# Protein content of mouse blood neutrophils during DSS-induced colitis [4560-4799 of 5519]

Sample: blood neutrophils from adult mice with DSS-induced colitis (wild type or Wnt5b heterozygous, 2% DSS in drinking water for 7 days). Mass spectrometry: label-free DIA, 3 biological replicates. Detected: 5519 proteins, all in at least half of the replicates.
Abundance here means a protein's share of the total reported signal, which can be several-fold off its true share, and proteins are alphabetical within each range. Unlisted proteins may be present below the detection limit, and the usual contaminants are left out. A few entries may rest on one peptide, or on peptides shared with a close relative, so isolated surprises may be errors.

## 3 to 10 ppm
symbol,name
Aamdc,Mth938 domain-containing protein
Abca7,ATP-binding cassette sub-family A member 7
Abtb2,Ankyrin repeat and BTB/POZ domain-containing protein 2
Acd,Adrenocortical dysplasia protein
Actr8,Actin-related protein 8
Aida,"Axin interactor, dorsalization-associated protein"
Akr1b7,Aldo-keto reductase family 1 member B7
Akr1c13,Aldo-keto reductase family 1 member C13
Alg3,"Dol-P-Man:Man(5)GlcNAc(2)-PP-Dol alpha-1,3-mannosyltransferase"
Angel2,Protein angel homolog 2
Ap4e1,AP-4 complex subunit epsilon-1
Ap5b1,AP-5 complex subunit beta-1
Apba3,Amyloid-beta A4 precursor protein-binding family A member 3
Appbp2,Amyloid protein-binding protein 2
Arfgap3,ADP-ribosylation factor GTPase-activating protein 3
Asnsd1,Asparagine synthetase domain-containing protein 1
Atad2,ATPase family AAA domain-containing protein 2
Atp6v0a2,V-type proton ATPase 116 kDa subunit a 2
Atrn,Attractin
Bag4,BAG family molecular chaperone regulator 4
Bag5,BAG family molecular chaperone regulator 5
Bcas3,BCAS3 microtubule associated cell migration factor
Bckdk,Branched-chain alpha-ketoacid dehydrogenase kinase
Bcs1l,Mitochondrial chaperone BCS1
Bicd2,Protein bicaudal D homolog 2
Bri3,Membrane protein BRI3
Brix1,Ribosome biogenesis protein BRX1 homolog
Bud13,BUD13 homolog
Cab39l,Calcium-binding protein 39-like
Cactin,Splicing factor Cactin
Cacul1,CDK2-associated and cullin domain-containing protein 1
Calcrl,Calcitonin gene-related peptide type 1 receptor
Cars2,"Probable cysteine--tRNA ligase, mitochondrial"
Ccdc127,Coiled-coil domain-containing protein 127
Ccdc28b,Coiled-coil domain-containing protein 28B
Ccdc51,Mitochondrial potassium channel
Cd36,Platelet glycoprotein 4
Cd48,CD48 antigen
Cdyl,Chromodomain Y-like protein
Cenph,Centromere protein H
Cenpu,Centromere protein U
Cep41,Centrosomal protein of 41 kDa
Champ1,Chromosome alignment-maintaining phosphoprotein 1
Chchd6,MICOS complex subunit Mic25
Chst11,Carbohydrate sulfotransferase 11
Chuk,Inhibitor of nuclear factor kappa-B kinase subunit alpha
Cic,Protein capicua homolog
Cisd1,CDGSH iron-sulfur domain-containing protein 1
Clic6/Clic5,Chloride intracellular channel protein 6
Clk3,Dual specificity protein kinase CLK3
Cltb,Clathrin light chain B
Commd1,COMM domain-containing protein 1
Coq9,"Ubiquinone biosynthesis protein COQ9, mitochondrial"
Cpped1,Serine/threonine-protein phosphatase CPPED1
Cracr2a,EF-hand calcium-binding domain-containing protein 4B
Crebbp,Histone lysine acetyltransferase CREBBP
Cryz,Quinone oxidoreductase
Cryzl2,Quinone oxidoreductase-like protein 2
Csnk1g2,Casein kinase I isoform gamma-2
Ctsl,Procathepsin L
Cwc25,Pre-mRNA-splicing factor CWC25 homolog
Dapk2,Death-associated protein kinase 2
Dars2,"Aspartate--tRNA ligase, mitochondrial"
Dnaja3,"DnaJ homolog subfamily A member 3, mitochondrial"
Dnajc1,DnaJ homolog subfamily C member 1
Dnajc25,DnaJ homolog subfamily C member 25
Dph5,Diphthine methyl ester synthase
Drc7,Dynein regulatory complex subunit 7
Dtnbp1,Dysbindin
Eci2,Enoyl-CoA delta isomerase 2
Emc3,ER membrane protein complex subunit 3
Endod1,Endonuclease domain-containing 1 protein
Engase,Cytosolic endo-beta-N-acetylglucosaminidase
F8a1,40-kDa huntingtin-associated protein
Fabp4,"Fatty acid-binding protein, adipocyte"
Fbxl20,F-box/LRR-repeat protein 20
Fkbpl,FK506-binding protein-like
Fntb,Protein farnesyltransferase subunit beta
Fosl2,Fos-related antigen 2
Fundc2,FUN14 domain-containing protein 2
Gfer,FAD-linked sulfhydryl oxidase ALR
Gfod1,Glucose-fructose oxidoreductase domain-containing protein 1
Gins2,DNA replication complex GINS protein PSF2
Glmn,Glomulin
Golt1b,Vesicle transport protein GOT1B
Gpx3,Glutathione peroxidase 3
Gxylt1,Glucoside xylosyltransferase 1
Hcfc2,Host cell factor 2
Heatr5a,HEAT repeat-containing protein 5A
Hint3,Adenosine 5'-monophosphoramidase HINT3
Hmgcs1,"Hydroxymethylglutaryl-CoA synthase, cytoplasmic"
Hs1bp3,HCLS1-binding protein 3
Igfbp4,Insulin-like growth factor-binding protein 4
Il13ra1,Interleukin-13 receptor subunit alpha-1
Ing5,Inhibitor of growth protein 5
Ino80,Chromatin-remodeling ATPase INO80
Kdm5a,Lysine-specific demethylase 5A
Klhl25,Kelch-like protein 25
Kmt2b,Histone-lysine N-methyltransferase 2B
Kyat3,Kynurenine--oxoglutarate transaminase 3
Letmd1,LETM1 domain-containing protein 1
Lmna,Prelamin-A/C
Lpcat3,Lysophospholipid acyltransferase 5
Lrba,Lipopolysaccharide-responsive and beige-like anchor protein
Lrmda,Leucine-rich melanocyte differentiation-associated protein
LRWD1,Leucine-rich repeat and WD repeat-containing protein 1
Lss,Lanosterol synthase
Lyrm4,LYR motif-containing protein 4
Macrod1,ADP-ribose glycohydrolase MACROD1
Man1b1,"Endoplasmic reticulum mannosyl-oligosaccharide 1,2-alpha-mannosidase"
Marf1,Meiosis regulator and mRNA stability factor 1
Mcm3ap,Germinal-center associated nuclear protein
Mea1,Male-enhanced antigen 1
Med20,Mediator of RNA polymerase II transcription subunit 20
Med24,Mediator of RNA polymerase II transcription subunit 24
Med31,Mediator of RNA polymerase II transcription subunit 31
Med8,Mediator of RNA polymerase II transcription subunit 8
Mettl1,tRNA (guanine-N(7)-)-methyltransferase
Mgat1,"Alpha-1,3-mannosyl-glycoprotein 2-beta-N-acetylglucosaminyltransferase"
Mgrn1,E3 ubiquitin-protein ligase MGRN1
Mier1,Mesoderm induction early response protein 1
Mitd1,MIT domain-containing protein 1
Morf4l1,Mortality factor 4-like protein 1
Mospd3,Motile sperm domain-containing protein 3
Mpeg1,Macrophage-expressed gene 1 protein
Mrgpra2b,Mas-related G-protein coupled receptor member A2B
Mrpl14,Large ribosomal subunit protein uL14m
Mrpl21,Large ribosomal subunit protein bL21m
Mrpl37,Large ribosomal subunit protein mL37
Mrpl39,Large ribosomal subunit protein mL39
Mrpl45,Large ribosomal subunit protein mL45
Mrps24,Small ribosomal subunit protein uS3m
Mrps27,Small ribosomal subunit protein mS27
Msantd2,Myb/SANT-like DNA-binding domain-containing protein 2
Mthfd2,"Bifunctional methylenetetrahydrofolate dehydrogenase/cyclohydrolase, mitochondrial"
Mvb12a,Multivesicular body subunit 12A
Nacc1,Nucleus accumbens-associated protein 1
Nanp,N-acylneuraminate-9-phosphatase
Ncapd3,Condensin-2 complex subunit D3
Ncoa3,Nuclear receptor coactivator 3
Nfatc2ip,NFATC2-interacting protein
Nme4,"Nucleoside diphosphate kinase, mitochondrial"
Notch2,Neurogenic locus notch homolog protein 2
Nsmce2,E3 SUMO-protein ligase NSE2
Nsmce3,Non-structural maintenance of chromosomes element 3 homolog
Nudcd3,NudC domain-containing protein 3
Nudt9,"ADP-ribose pyrophosphatase, mitochondrial"
Otud7b,OTU domain-containing protein 7B
P2ry13,P2Y purinoceptor 13
Parp14,Protein mono-ADP-ribosyltransferase PARP14
Pbk,Lymphokine-activated killer T-cell-originated protein kinase
Pc,"Pyruvate carboxylase, mitochondrial"
Pcmtd1,Protein-L-isoaspartate O-methyltransferase domain-containing protein 1
Pdk2,"[Pyruvate dehydrogenase (acetyl-transferring)] kinase isozyme 2, mitochondrial"
Pgm2l1,"Glucose 1,6-bisphosphate synthase"
Pheta2,Sesquipedalian-2
Phf23,PHD finger protein 23
Phf8,Histone lysine demethylase PHF8
Phip,PH-interacting protein
Phrf1,PHD and RING finger domain-containing protein 1
Pias1,E3 SUMO-protein ligase PIAS1
Pick1,PRKCA-binding protein
Pikfyve,1-phosphatidylinositol 3-phosphate 5-kinase
Pkn2,Serine/threonine-protein kinase N2
Poglut1,Protein O-glucosyltransferase 1
Prickle3,Prickle planar cell polarity protein 3
Prpf18,Pre-mRNA-splicing factor 18
Ptdss1,Phosphatidylserine synthase 1
Pus10,tRNA pseudouridine synthase Pus10
Q9CWU4,UPF0690 protein C1orf52 homolog
Q9CYI0,Protein Njmu-R1
Qpctl,Glutaminyl-peptide cyclotransferase-like protein
Rab13,Ras-related protein Rab-13
Rab20,Ras-related protein Rab-20
Rad9a,Cell cycle checkpoint control protein RAD9A
Rap2a,Ras-related protein Rap-2a
Rasal3,RAS protein activator like-3
Rbbp9,Serine hydrolase RBBP9
Rfx1,MHC class II regulatory factor RFX1
Rictor,Rapamycin-insensitive companion of mTOR
Rint1,RAD50-interacting protein 1
Rmdn3,Regulator of microtubule dynamics protein 3
Rnf149,E3 ubiquitin-protein ligase RNF149
Rnf214,RING finger protein 214
Rnft2,RING finger and transmembrane domain-containing protein 2
Romo1,Reactive oxygen species modulator 1
Rpp25l,Ribonuclease P protein subunit p25-like protein
Rpp30,Ribonuclease P protein subunit p30
Rrm2b,Ribonucleoside-diphosphate reductase subunit M2 B
Rsad2,S-adenosylmethionine-dependent nucleotide dehydratase RSAD2
Rxrb,Retinoic acid receptor RXR-beta
Saa1,Serum amyloid A-1 protein
Scaf1,"Splicing factor, arginine/serine-rich 19"
Sdf4,45 kDa calcium-binding protein
Senp3,Sentrin-specific protease 3
Sfxn3,Sideroflexin-3
Sigirr,Single Ig IL-1-related receptor
Snca,Alpha-synuclein
Spen,Msx2-interacting protein
Srp19,Signal recognition particle 19 kDa protein
Sumf1,Formylglycine-generating enzyme
Tab2,TGF-beta-activated kinase 1 and MAP3K7-binding protein 2
Taf5l,TAF5-like RNA polymerase II p300/CBP-associated factor-associated factor 65 kDa subunit 5L
Tarbp2,RISC-loading complex subunit TARBP2
Tatdn1,Deoxyribonuclease TATDN1
Tbc1d8b,TBC1 domain family member 8B
Terf2ip,Telomeric repeat-binding factor 2-interacting protein 1
Tfrc,Transferrin receptor protein 1
Thada,tRNA (32-2'-O)-methyltransferase regulator THADA
Timm10b,Mitochondrial import inner membrane translocase subunit Tim10 B
Tmem131,Transmembrane protein 131
Tmem134,Transmembrane protein 134
Tmem50b,Transmembrane protein 50B
Tmub2,Transmembrane and ubiquitin-like domain-containing protein 2
Tmx2,Thioredoxin-related transmembrane protein 2
Tnrc6b,Trinucleotide repeat-containing gene 6B protein
Tns3,Tensin-3
Trdmt1,tRNA (cytosine(38)-C(5))-methyltransferase
Trim34a,E3 ubiquitin-protein ligase TRIM34A
Tspan2,Tetraspanin-2
Ttc33,Tetratricopeptide repeat protein 33
Ttc7a,Tetratricopeptide repeat protein 7A
Ubqln2,Ubiquilin-2
Uckl1,Uridine-cytidine kinase-like 1
Utp23,rRNA-processing protein UTP23 homolog
Vps54,Vacuolar protein sorting-associated protein 54
Vwa8,von Willebrand factor A domain-containing protein 8
Wdr11,WD repeat-containing protein 11
Wdr6,tRNA (34-2'-O)-methyltransferase regulator WDR6
Wdr73,Integrator complex assembly factor WDR73
Wwox,WW domain-containing oxidoreductase
Xiap,E3 ubiquitin-protein ligase XIAP
Xpa,DNA repair protein complementing XP-A cells homolog
Yaf2,YY1-associated factor 2
Yju2,Splicing factor YJU2
Zdhhc20,Palmitoyltransferase ZDHHC20
Zfand1,AN1-type zinc finger protein 1
Zmat2,Zinc finger matrin-type protein 2
Zmym2,Zinc finger MYM-type protein 2
Znf8,Zinc finger protein 8